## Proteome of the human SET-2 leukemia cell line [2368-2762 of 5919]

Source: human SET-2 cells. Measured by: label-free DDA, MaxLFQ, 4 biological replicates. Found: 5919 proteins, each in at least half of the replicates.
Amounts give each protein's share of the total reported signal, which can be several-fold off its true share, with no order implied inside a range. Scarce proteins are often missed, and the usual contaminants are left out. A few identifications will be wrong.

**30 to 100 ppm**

| Gene | Accession | Protein |
| --- | --- | --- |
| AATF | Q9NY61 | Protein AATF |
| ABCB1 | P08183 | ATP-dependent translocase ABCB1 |
| ABCF3 | Q9NUQ8 | ATP-binding cassette sub-family F member 3 |
| ACADSB | P45954 | Short/branched chain specific acyl-CoA dehydrogenase, mitochondrial |
| ACAP1 | Q15027 | Arf-GAP with coiled-coil, ANK repeat and PH domain-containing protein 1 |
| ACOT13 | Q9NPJ3 | Acyl-coenzyme A thioesterase 13 |
| ACTBL2 | Q562R1 | Beta-actin-like protein 2 |
| ADA | P00813 | Adenosine deaminase |
| ADISSP | Q9GZN8 | Adipose-secreted signaling protein |
| ADPGK | Q9BRR6 | ADP-dependent glucokinase |
| AK1 | P00568 | Adenylate kinase isoenzyme 1 |
| AKAP17A | Q02040 | A-kinase anchor protein 17A |
| AKR1B1 | P15121 | Aldo-keto reductase family 1 member B1 |
| ALAD | P13716 | Delta-aminolevulinic acid dehydratase |
| ALDH5A1 | P51649 | Succinate-semialdehyde dehydrogenase, mitochondrial |
| ANKRD27 | Q96NW4 | Ankyrin repeat domain-containing protein 27 |
| AP2S1 | P53680 | AP-2 complex subunit sigma |
| APLP2 | Q06481 | Amyloid beta precursor like protein 2 |
| APOL2 | Q9BQE5 | Apolipoprotein L2 |
| ARHGEF18 | Q6ZSZ5 | Rho guanine nucleotide exchange factor 18 |
| ARMT1 | Q9H993 | Damage-control phosphatase ARMT1 |
| ASCC2 | Q9H1I8 | Activating signal cointegrator 1 complex subunit 2 |
| ASF1A | Q9Y294 | Histone chaperone ASF1A |
| ATAD2 | Q6PL18 | ATPase family AAA domain-containing protein 2 |
| ATF1 | P18846 | Cyclic AMP-dependent transcription factor ATF-1 |
| ATP5IF1 | Q9UII2 | ATPase inhibitor, mitochondrial |
| ATP5ME | P56385 | ATP synthase F(0) complex subunit e, mitochondrial |
| ATP5MK | Q96IX5 | ATP synthase F(0) complex subunit k, mitochondrial |
| ATP5PF | P18859 | ATP synthase peripheral stalk subunit F6, mitochondrial |
| ATP6V0A1 | Q93050 | V-type proton ATPase 116 kDa subunit a 1 |
| ATP6V0D1 | P61421 | V-type proton ATPase subunit d 1 |
| ATRX | P46100 | Transcriptional regulator ATRX |
| ATXN2 | Q99700 | Ataxin-2 |
| BCL2L13 | Q9BXK5 | Bcl-2-like protein 13 |
| BICD2 | Q8TD16 | Protein bicaudal D homolog 2 |
| BIN1 | O00499 | Myc box-dependent-interacting protein 1 |
| BPTF | Q12830 | Nucleosome-remodeling factor subunit BPTF |
| BRAT1 | Q6PJG6 | Integrator complex assembly factor BRAT1 |
| BROX | Q5VW32 | BRO1 domain-containing protein BROX |
| C19orf25 | Q9UFG5 | UPF0449 protein C19orf25 |
| CAVIN2 | O95810 | Caveolae-associated protein 2 |
| CC2D1A | Q6P1N0 | Coiled-coil and C2 domain-containing protein 1A |
| CCDC43 | Q96MW1 | Coiled-coil domain-containing protein 43 |
| CCDC50 | Q8IVM0 | Coiled-coil domain-containing protein 50 |
| CCDC51 | Q96ER9 | Mitochondrial potassium channel |
| CCDC86 | Q9H6F5 | Coiled-coil domain-containing protein 86 |
| CD63 | P08962 | CD63 antigen |
| CDC27 | P30260 | Cell division cycle protein 27 homolog |
| CDK2 | P24941 | Cyclin-dependent kinase 2 |
| CENPV | Q7Z7K6 | Centromere protein V |
| CGGBP1 | Q9UFW8 | CGG triplet repeat-binding protein 1 |
| CHD1 | O14646 | Chromodomain-helicase-DNA-binding protein 1 |
| CHD7 | Q9P2D1 | Chromodomain-helicase-DNA-binding protein 7 |
| CHMP2B | Q9UQN3 | Charged multivesicular body protein 2b |
| CHP1 | Q99653 | Calcineurin B homologous protein 1 |
| CIAO1 | O76071 | Probable cytosolic iron-sulfur protein assembly protein CIAO1 |
| CIP2A | Q8TCG1 | Protein CIP2A |
| CKAP2 | Q8WWK9 | Cytoskeleton-associated protein 2 |
| CKS1B | P61024 | Cyclin-dependent kinases regulatory subunit 1 |
| CLCC1 | Q96S66 | Chloride channel CLIC-like protein 1 |
| CMIP | Q8IY22 | C-Maf-inducing protein |
| CMTM5 | Q96DZ9 | CKLF-like MARVEL transmembrane domain-containing protein 5 |
| CNOT2 | Q9NZN8 | CCR4-NOT transcription complex subunit 2 |
| CNOT3 | O75175 | CCR4-NOT transcription complex subunit 3 |
| COA7 | Q96BR5 | Cytochrome c oxidase assembly factor 7 |
| COIL | P38432 | Coilin |
| COMMD9 | Q9P000 | COMM domain-containing protein 9 |
| COPG2 | Q9UBF2 | Coatomer subunit gamma-2 |
| COQ8A | Q8NI60 | Atypical kinase COQ8A, mitochondrial |
| CORO1B | Q9BR76 | Coronin-1B |
| COX7A2 | P14406 | Cytochrome c oxidase subunit 7A2, mitochondrial |
| CPD | O75976 | Carboxypeptidase D |
| CPNE3 | O75131 | Copine-3 |
| CREG1 | O75629 | Protein CREG1 |
| CRNKL1 | Q9BZJ0 | Crooked neck-like protein 1 |
| CSNK1A1/CSNK1A1L | P48729 | Casein kinase I isoform alpha |
| CSTF2 | P33240 | Cleavage stimulation factor subunit 2 |
| CTCF | P49711 | Transcriptional repressor CTCF |
| CTSS | P25774 | Cathepsin S |
| CUX1 | P39880 | Homeobox protein cut-like 1 |
| CWC15 | Q9P013 | Spliceosome-associated protein CWC15 homolog |
| CWF19L1 | Q69YN2 | CWF19-like protein 1 |
| DBR1 | Q9UK59 | Lariat debranching enzyme |
| DCAF1 | Q9Y4B6 | DDB1- and CUL4-associated factor 1 |
| DCAF13 | Q9NV06 | DDB1- and CUL4-associated factor 13 |
| DCTD | P32321 | Deoxycytidylate deaminase |
| DDX41 | Q9UJV9 | Probable ATP-dependent RNA helicase DDX41 |
| DDX54 | Q8TDD1 | ATP-dependent RNA helicase DDX54 |
| DHPS | P49366 | Deoxyhypusine synthase |
| DHRS7 | Q9Y394 | Dehydrogenase/reductase SDR family member 7 |
| DHX8 | Q14562 | ATP-dependent RNA helicase DHX8 |
| DIS3L2 | Q8IYB7 | DIS3-like exonuclease 2 |
| DLGAP5 | Q15398 | Disks large-associated protein 5 |
| DNAJB6 | O75190 | DnaJ homolog subfamily B member 6 |
| DNAJC11 | Q9NVH1 | DnaJ homolog subfamily C member 11 |
| DNAJC19 | Q96DA6 | Mitochondrial import inner membrane translocase subunit TIM14 |
| DNAJC2 | Q99543 | DnaJ homolog subfamily C member 2 |
| DOCK2 | Q92608 | Dedicator of cytokinesis protein 2 |
| DOK3 | Q7L591 | Docking protein 3 |
| DRG2 | P55039 | Developmentally-regulated GTP-binding protein 2 |
| DYNLL1 | P63167 | Dynein light chain 1, cytoplasmic |
| EHBP1L1 | Q8N3D4 | EH domain-binding protein 1-like protein 1 |
| EHD4 | Q9H223 | EH domain-containing protein 4 |
| EIF2D | P41214 | Eukaryotic translation initiation factor 2D |
| ENG | P17813 | Endoglin |
| ENO2 | P09104 | Gamma-enolase |
| ENY2 | Q9NPA8 | Transcription and mRNA export factor ENY2 |
| EPB41L3 | Q9Y2J2 | Band 4.1-like protein 3 |
| EPN1 | Q9Y6I3 | Epsin-1 |
| EXOC2 | Q96KP1 | Exocyst complex component 2 |
| EXOC3 | O60645 | Exocyst complex component 3 |
| EXOSC5 | Q9NQT4 | Exosome complex component RRP46 |
| EXOSC7 | Q15024 | Exosome complex component RRP42 |
| EXOSC8 | Q96B26 | Exosome complex component RRP43 |
| FADS1 | O60427 | Acyl-CoA (8-3)-desaturase |
| FAM114A2 | Q9NRY5 | Protein FAM114A2 |
| FAM117A | Q9C073 | Protein FAM117A |
| FAM50A | Q14320 | Protein FAM50A |
| FANCD2 | Q9BXW9 | Fanconi anemia group D2 protein |
| FBXO6 | Q9NRD1 | F-box only protein 6 |
| FHL3 | Q13643 | Four and a half LIM domains protein 3 |
| FLI1 | Q01543 | Friend leukemia integration 1 transcription factor |
| FLYWCH2 | Q96CP2 | FLYWCH family member 2 |
| FN3KRP | Q9HA64 | Ketosamine-3-kinase |
| FNTA | P49354 | Protein farnesyltransferase/geranylgeranyltransferase type-1 subunit alpha |
| FOXK1 | P85037 | Forkhead box protein K1 |
| FRG1 | Q14331 | Protein FRG1 |
| GABPB1 | Q06547 | GA-binding protein subunit beta-1 |
| GAK | O14976 | Cyclin-G-associated kinase |
| GALK2 | Q01415 | N-acetylgalactosamine kinase |
| GLA | P06280 | Alpha-galactosidase A |
| GMPR | P36959 | GMP reductase 1 |
| GNA13 | Q14344 | Guanine nucleotide-binding protein subunit alpha-13 |
| GNAS | P63092 | Guanine nucleotide-binding protein G(s) subunit alpha isoforms short |
| GNL2 | Q13823 | Nucleolar GTP-binding protein 2 |
| GOLGA2 | Q08379 | Golgin subfamily A member 2 |
| GOLGA8R | I6L899 | Golgin subfamily A member 8R |
| GOPC | Q9HD26 | Golgi-associated PDZ and coiled-coil motif-containing protein |
| GPSM3 | Q9Y4H4 | G-protein-signaling modulator 3 |
| GPX4 | P36969 | Phospholipid hydroperoxide glutathione peroxidase GPX4 |
| GRAP2 | O75791 | GRB2-related adapter protein 2 |
| GSTK1 | Q9Y2Q3 | Glutathione S-transferase kappa 1 |
| GTF2E1 | P29083 | General transcription factor IIE subunit 1 |
| GTF2E2 | P29084 | Transcription initiation factor IIE subunit beta |
| H1-10 | Q92522 | Histone H1.10 |
| HAGH | Q16775 | Hydroxyacylglutathione hydrolase, mitochondrial |
| HERC4 | Q5GLZ8 | Probable E3 ubiquitin-protein ligase HERC4 |
| HEXIM1 | O94992 | Protein HEXIM1 |
| HIKESHI | Q53FT3 | Protein Hikeshi |
| HINT2 | Q9BX68 | Adenosine 5'-monophosphoramidase HINT2 |
| HLA-DRB1 | P01911 | HLA class II histocompatibility antigen, DRB1 beta chain |
| HS2ST1 | Q7LGA3 | Heparan sulfate 2-O-sulfotransferase 1 |
| HSH2D | Q96JZ2 | Hematopoietic SH2 domain-containing protein |
| HSPA14 | Q0VDF9 | Heat shock 70 kDa protein 14 |
| HTT | P42858 | Huntingtin |
| ICAM3 | P32942 | Intercellular adhesion molecule 3 |
| IGBP1 | P78318 | Immunoglobulin-binding protein 1 |
| IGF2R | P11717 | Cation-independent mannose-6-phosphate receptor |
| INPPL1 | O15357 | Phosphatidylinositol 3,4,5-trisphosphate 5-phosphatase 2 |
| INTS14 | Q96SY0 | Integrator complex subunit 14 |
| INTS4 | Q96HW7 | Integrator complex subunit 4 |
| IPO11 | Q9UI26 | Importin-11 |
| ISY1 | Q9ULR0 | Pre-mRNA-splicing factor ISY1 homolog |
| ITGAL | P20701 | Integrin alpha-L |
| ITPR2 | Q14571 | Inositol 1,4,5-trisphosphate-gated calcium channel ITPR2 |
| IWS1 | Q96ST2 | Protein IWS1 homolog |
| KANK2 | Q63ZY3 | KN motif and ankyrin repeat domain-containing protein 2 |
| KCMF1 | Q9P0J7 | E3 ubiquitin-protein ligase KCMF1 |
| KDM5C | P41229 | Lysine-specific demethylase 5C |
| KIAA1217 | Q5T5P2 | Sickle tail protein homolog |
| KIF15 | Q9NS87 | Kinesin-like protein KIF15 |
| KLHL6 | Q8WZ60 | Kelch-like protein 6 |
| KMT2A | Q03164 | Histone-lysine N-methyltransferase 2A |
| KNTC1 | P50748 | Kinetochore-associated protein 1 |
| KRAS | P01116 | GTPase KRas |
| KSR1 | Q8IVT5 | Kinase suppressor of Ras 1 |
| LAMTOR3 | Q9UHA4 | Ragulator complex protein LAMTOR3 |
| LARP4 | Q71RC2 | La-related protein 4 |
| LARP7 | Q4G0J3 | La-related protein 7 |
| LAS1L | Q9Y4W2 | Ribosomal biogenesis protein LAS1L |
| LEMD2 | Q8NC56 | LEM domain-containing protein 2 |
| LEO1 | Q8WVC0 | RNA polymerase-associated protein LEO1 |
| LIMD2 | Q9BT23 | LIM domain-containing protein 2 |
| LIN7C | Q9NUP9 | Protein lin-7 homolog C |
| LPCAT2 | Q7L5N7 | Lysophosphatidylcholine acyltransferase 2 |
| LSG1 | Q9H089 | Large subunit GTPase 1 homolog |
| LSM1 | O15116 | U6 snRNA-associated Sm-like protein LSm1 |
| MAP3K7 | O43318 | Mitogen-activated protein kinase kinase kinase 7 |
| MAPKAPK2 | P49137 | MAP kinase-activated protein kinase 2 |
| MARK2 | Q7KZI7 | Serine/threonine-protein kinase MARK2 |
| MAVS | Q7Z434 | Mitochondrial antiviral-signaling protein |
| MAX | P61244 | Protein max |
| MED1 | Q15648 | Mediator of RNA polymerase II transcription subunit 1 |
| METTL13 | Q8N6R0 | eEF1A lysine and N-terminal methyltransferase |
| MGST1 | P10620 | Microsomal glutathione S-transferase 1 |
| MINPP1 | Q9UNW1 | Multiple inositol polyphosphate phosphatase 1 |
| MORF4L1 | Q9UBU8 | Mortality factor 4-like protein 1 |
| MPHOSPH10 | O00566 | U3 small nucleolar ribonucleoprotein protein MPP10 |
| MRPL14 | Q6P1L8 | Large ribosomal subunit protein uL14m |
| MRPL19 | P49406 | Large ribosomal subunit protein bL19m |
| MRPL43 | Q8N983 | Large ribosomal subunit protein mL43 |
| MRPL44 | Q9H9J2 | Large ribosomal subunit protein mL44 |
| MRPL47 | Q9HD33 | Large ribosomal subunit protein uL29m |
| MRPL50 | Q8N5N7 | Large ribosomal subunit protein mL50 |
| MRPL9 | Q9BYD2 | Large ribosomal subunit protein bL9m |
| MRPS16 | Q9Y3D3 | Small ribosomal subunit protein bS16m |
| MRPS26 | Q9BYN8 | Small ribosomal subunit protein mS26 |
| MRPS30 | Q9NP92 | Large ribosomal subunit protein mL65 |
| MRPS31 | Q92665 | Small ribosomal subunit protein mS31 |
| MTPAP | Q9NVV4 | Poly(A) RNA polymerase, mitochondrial |
| MYDGF | Q969H8 | Myeloid-derived growth factor |
| MYO18A | Q92614 | Unconventional myosin-XVIIIa |
| NBAS | A2RRP1 | NBAS subunit of NRZ tethering complex |
| NCOA5 | Q9HCD5 | Nuclear receptor coactivator 5 |
| NDUFA7 | O95182 | NADH dehydrogenase [ubiquinone] 1 alpha subcomplex subunit 7 |
| NDUFS6 | O75380 | NADH dehydrogenase [ubiquinone] iron-sulfur protein 6, mitochondrial |
| NECAP2 | Q9NVZ3 | Adaptin ear-binding coat-associated protein 2 |
| NEDD4 | P46934 | E3 ubiquitin-protein ligase NEDD4 |
| NFATC2 | Q13469 | Nuclear factor of activated T-cells, cytoplasmic 2 |
| NFKB2 | Q00653 | Nuclear factor NF-kappa-B p100 subunit |
| NHLRC2 | Q8NBF2 | NHL repeat-containing protein 2 |
| NIP7 | Q9Y221 | 60S ribosome subunit biogenesis protein NIP7 homolog |
| NMI | Q13287 | N-myc-interactor |
| NOL10 | Q9BSC4 | Nucleolar protein 10 |
| NOL11 | Q9H8H0 | Nucleolar protein 11 |
| NSUN4 | Q96CB9 | 5-cytosine rRNA methyltransferase NSUN4 |
| NT5DC1 | Q5TFE4 | 5'-nucleotidase domain-containing protein 1 |
| NTPCR | Q9BSD7 | Cancer-related nucleoside-triphosphatase |
| NUBP2 | Q9Y5Y2 | Cytosolic Fe-S cluster assembly factor NUBP2 |
| NUDCD3 | Q8IVD9 | NudC domain-containing protein 3 |
| NUDT19 | A8MXV4 | Acyl-coenzyme A diphosphatase NUDT19 |
| NUP37 | Q8NFH4 | Nucleoporin Nup37 |
| NUSAP1 | Q9BXS6 | Nucleolar and spindle-associated protein 1 |
| OTUD6B | Q8N6M0 | Deubiquitinase OTUD6B |
| PACS1 | Q6VY07 | Phosphofurin acidic cluster sorting protein 1 |
| PALS2 | Q9NZW5 | Protein PALS2 |
| PARVG | Q9HBI0 | Gamma-parvin |
| PATL1 | Q86TB9 | Protein PAT1 homolog 1 |
| PDCL3 | Q9H2J4 | Phosducin-like protein 3 |
| PEA15 | Q15121 | Astrocytic phosphoprotein PEA-15 |
| PGP | A6NDG6 | Glycerol-3-phosphate phosphatase |
| PHIP | Q8WWQ0 | PH-interacting protein |
| PHRF1 | Q9P1Y6 | PHD and RING finger domain-containing protein 1 |
| PI4KA | P42356 | Phosphatidylinositol 4-kinase alpha |
| PIGT | Q969N2 | GPI-anchor transamidase component PIGT |
| PIK3C3 | Q8NEB9 | Phosphatidylinositol 3-kinase catalytic subunit type 3 |
| PIK3R1 | P27986 | Phosphatidylinositol 3-kinase regulatory subunit alpha |
| PLCB3 | Q01970 | 1-phosphatidylinositol 4,5-bisphosphate phosphodiesterase beta-3 |
| PLS1 | Q14651 | Plastin-1 |
| PMVK | Q15126 | Phosphomevalonate kinase |
| PNPLA6 | Q8IY17 | Patatin-like phospholipase domain-containing protein 6 |
| POLR3A | O14802 | DNA-directed RNA polymerase III subunit RPC1 |
| PPAN | Q9NQ55 | Suppressor of SWI4 1 homolog |
| PPCS | Q9HAB8 | Phosphopantothenate--cysteine ligase |
| PPIL4 | Q8WUA2 | Peptidyl-prolyl cis-trans isomerase-like 4 |
| PPM1B | O75688 | Protein phosphatase 1B |
| PPOX | P50336 | Protoporphyrinogen oxidase |
| PPP1CB | P62140 | Serine/threonine-protein phosphatase PP1-beta catalytic subunit |
| PPP1R14B | Q96C90 | Protein phosphatase 1 regulatory subunit 14B |
| PPP1R2/PPP1R2B | P41236 | Protein phosphatase inhibitor 2 |
| PPP4R1 | Q8TF05 | Serine/threonine-protein phosphatase 4 regulatory subunit 1 |
| PQBP1 | O60828 | Polyglutamine-binding protein 1 |
| PRIM2 | P49643 | DNA primase large subunit |
| PRKAR2B | P31323 | cAMP-dependent protein kinase type II-beta regulatory subunit |
| PRKD2 | Q9BZL6 | Serine/threonine-protein kinase D2 |
| PRPF38A | Q8NAV1 | Pre-mRNA-splicing factor 38A |
| PTBP3 | O95758 | Polypyrimidine tract-binding protein 3 |
| PTCD1 | O75127 | Pentatricopeptide repeat-containing protein 1, mitochondrial |
| PTGES2 | Q9H7Z7 | Prostaglandin E synthase 2 |
| PTK2B | Q14289 | Protein-tyrosine kinase 2-beta |
| PTMS | P20962 | Parathymosin |
| PTPN2 | P17706 | Tyrosine-protein phosphatase non-receptor type 2 |
| PTPN23 | Q9H3S7 | Tyrosine-protein phosphatase non-receptor type 23 |
| PUDP | Q08623 | Pseudouridine-5'-phosphatase |
| PUS7 | Q96PZ0 | Pseudouridylate synthase 7 homolog |
| PYCR1 | P32322 | Pyrroline-5-carboxylate reductase 1, mitochondrial |
| PYGB | P11216 | Glycogen phosphorylase, brain form |
| PYGL | P06737 | Glycogen phosphorylase, liver form |
| QDPR | P09417 | Dihydropteridine reductase |
| QPRT | Q15274 | Nicotinate-nucleotide pyrophosphorylase [carboxylating] |
| RAB11B | Q15907 | Ras-related protein Rab-11B |
| RAB31 | Q13636 | Ras-related protein Rab-31 |
| RAB32 | Q13637 | Ras-related protein Rab-32 |
| RAB5B | P61020 | Ras-related protein Rab-5B |
| RAB6B | Q9NRW1 | Ras-related protein Rab-6B |
| RAB9A | P51151 | Ras-related protein Rab-9A |
| RABL3 | Q5HYI8 | Rab-like protein 3 |
| RALA | P11233 | Ras-related protein Ral-A |
| RBM19 | Q9Y4C8 | Probable RNA-binding protein 19 |
| RBM22 | Q9NW64 | Pre-mRNA-splicing factor RBM22 |
| RBM42 | Q9BTD8 | RNA-binding protein 42 |
| RDH11 | Q8TC12 | Retinol dehydrogenase 11 |
| RDH13 | Q8NBN7 | Retinol dehydrogenase 13 |
| REPS1 | Q96D71 | RalBP1-associated Eps domain-containing protein 1 |
| RGS10 | O43665 | Regulator of G-protein signaling 10 |
| RMDN3 | Q96TC7 | Regulator of microtubule dynamics protein 3 |
| RNF114 | Q9Y508 | E3 ubiquitin-protein ligase RNF114 |
| RNF2 | Q99496 | E3 ubiquitin-protein ligase RING2 |
| RNF214 | Q8ND24 | RING finger protein 214 |
| RNGTT | O60942 | mRNA-capping enzyme |
| ROBO2 | Q9HCK4 | Roundabout homolog 2 |
| RPE | Q96AT9 | Ribulose-phosphate 3-epimerase |
| RPF2 | Q9H7B2 | Ribosome production factor 2 homolog |
| RPL7L1 | Q6DKI1 | Ribosomal protein uL30-like |
| RPRD2 | Q5VT52 | Regulation of nuclear pre-mRNA domain-containing protein 2 |
| RPS27L | Q71UM5 | Ribosomal protein eS27-like |
| RPUSD2 | Q8IZ73 | Pseudouridylate synthase RPUSD2 |
| RRM2 | P31350 | Ribonucleoside-diphosphate reductase subunit M2 |
| RRP15 | Q9Y3B9 | RRP15-like protein |
| RSBN1L | Q6PCB5 | Lysine-specific demethylase RSBN1L |
| RUNX1 | Q01196 | Runt-related transcription factor 1 |
| SASH3 | O75995 | SAM and SH3 domain-containing protein 3 |
| SBDS | Q9Y3A5 | Ribosome maturation protein SBDS |
| SCD | O00767 | Stearoyl-CoA desaturase |
| SCYL2 | Q6P3W7 | SCY1-like protein 2 |
| SDAD1 | Q9NVU7 | Protein SDA1 homolog |
| SDF2 | Q99470 | Stromal cell-derived factor 2 |
| SEC24B | O95487 | Protein transport protein Sec24B |
| SEC62 | Q99442 | Translocation protein SEC62 |
| SEH1L | Q96EE3 | Nucleoporin SEH1 |
| SELPLG | Q14242 | P-selectin glycoprotein ligand 1 |
| SEPHS2 | Q99611 | Selenide, water dikinase 2 |
| SEPTIN1 | Q8WYJ6 | Septin-1 |
| SFSWAP | Q12872 | Splicing factor, suppressor of white-apricot homolog |
| SH3GL1 | Q99961 | Endophilin-A2 |
| SIPA1 | Q96FS4 | Signal-induced proliferation-associated protein 1 |
| SLC25A24 | Q6NUK1 | Mitochondrial adenyl nucleotide antiporter SLC25A24 |
| SMAD4 | Q13485 | Mothers against decapentaplegic homolog 4 |
| SMAP | O00193 | Small acidic protein |
| SMARCA2 | P51531 | SWI/SNF-related matrix-associated actin-dependent regulator of chromatin subfamily A member 2 |
| SMARCB1 | Q12824 | SWI/SNF-related matrix-associated actin-dependent regulator of chromatin subfamily B member 1 |
| SNF8 | Q96H20 | Vacuolar-sorting protein SNF8 |
| SNX27 | Q96L92 | Sorting nexin-27 |
| SPAG7 | O75391 | Sperm-associated antigen 7 |
| SPC24 | Q8NBT2 | Kinetochore protein Spc24 |
| SPECC1 | Q5M775 | Cytospin-B |
| SRC | P12931 | Proto-oncogene tyrosine-protein kinase Src |
| SRSF4 | Q08170 | Serine/arginine-rich splicing factor 4 |
| STAMBP | O95630 | STAM-binding protein |
| STAU2 | Q9NUL3 | Double-stranded RNA-binding protein Staufen homolog 2 |
| STRN4 | Q9NRL3 | Striatin-4 |
| STUB1 | Q9UNE7 | E3 ubiquitin-protein ligase CHIP |
| STX5 | Q13190 | Syntaxin-5 |
| STXBP5 | Q5T5C0 | Syntaxin-binding protein 5 |
| SUPV3L1 | Q8IYB8 | ATP-dependent RNA helicase SUPV3L1, mitochondrial |
| SUZ12 | Q15022 | Polycomb protein SUZ12 |
| TBK1 | Q9UHD2 | Serine/threonine-protein kinase TBK1 |
| TERF2 | Q15554 | Telomeric repeat-binding factor 2 |
| TES | Q9UGI8 | Testin |
| TESC | Q96BS2 | Calcineurin B homologous protein 3 |
| TEX2 | Q8IWB9 | Testis-expressed protein 2 |
| THOC6 | Q86W42 | THO complex subunit 6 |
| TK1 | K7ERV3 | Thymidine kinase |
| TMED1 | Q13445 | Transmembrane emp24 domain-containing protein 1 |
| TMED5 | Q9Y3A6 | Transmembrane emp24 domain-containing protein 5 |
| TMEM126A | Q9H061 | Transmembrane protein 126A |
| TMEM14C | Q9P0S9 | Transmembrane protein 14C |
| TOE1 | Q96GM8 | Target of EGR1 protein 1 |
| TOMM5 | Q8N4H5 | Mitochondrial import receptor subunit TOM5 homolog |
| TOMM7 | Q9P0U1 | Mitochondrial import receptor subunit TOM7 homolog |
| TP53RK | Q96S44 | EKC/KEOPS complex subunit TP53RK |
| TRAPPC10 | P48553 | Trafficking protein particle complex subunit 10 |
| TRAPPC8 | Q9Y2L5 | Trafficking protein particle complex subunit 8 |
| TRIP4 | Q15650 | Activating signal cointegrator 1 |
| TSPO | P30536 | Translocator protein |
| TTC4 | O95801 | Tetratricopeptide repeat protein 4 |
| TUBA8 | Q9NY65 | Tubulin alpha-8 chain |
| UBASH3B | Q8TF42 | Ubiquitin-associated and SH3 domain-containing protein B |
| UBE2S | Q16763 | Ubiquitin-conjugating enzyme E2 S |
| UBFD1 | O14562 | Ubiquitin domain-containing protein UBFD1 |
| UBL5 | Q9BZL1 | Ubiquitin-like protein 5 |
| UHRF2 | Q96PU4 | E3 ubiquitin-protein ligase UHRF2 |
| URB1 | O60287 | Nucleolar pre-ribosomal-associated protein 1 |
| URI1 | O94763 | Unconventional prefoldin RPB5 interactor 1 |
| USP34 | Q70CQ2 | Ubiquitin carboxyl-terminal hydrolase 34 |
| UTP6 | Q9NYH9 | U3 small nucleolar RNA-associated protein 6 homolog |
| VAMP5 | O95183 | Vesicle-associated membrane protein 5 |
| VAV1 | P15498 | Proto-oncogene vav |
| VKORC1L1 | Q8N0U8 | Vitamin K epoxide reductase complex subunit 1-like protein 1 |
| VPS11 | Q9H270 | Vacuolar protein sorting-associated protein 11 homolog |
| VPS16 | Q9H269 | Vacuolar protein sorting-associated protein 16 homolog |
| VPS28 | Q9UK41 | Vacuolar protein sorting-associated protein 28 homolog |
| VTI1B | Q9UEU0 | Vesicle transport through interaction with t-SNAREs homolog 1B |
| WASHC4 | Q2M389 | WASH complex subunit 4 |
| WDR33 | Q9C0J8 | pre-mRNA 3' end processing protein WDR33 |
| WDR70 | Q9NW82 | WD repeat-containing protein 70 |
| WDR75 | Q8IWA0 | WD repeat-containing protein 75 |
| WDR77 | Q9BQA1 | Methylosome protein WDR77 |
| WTAP | Q15007 | Pre-mRNA-splicing regulator WTAP |
| XPO4 | Q9C0E2 | Exportin-4 |
| ZC3H13 | Q5T200 | Zinc finger CCCH domain-containing protein 13 |
| ZC3H7A | Q8IWR0 | Zinc finger CCCH domain-containing protein 7A |
| ZCCHC3 | Q9NUD5 | Zinc finger CCHC domain-containing protein 3 |
| ZNF451 | Q9Y4E5 | E3 SUMO-protein ligase ZNF451 |
| ZNRD2 | O60232 | Protein ZNRD2 |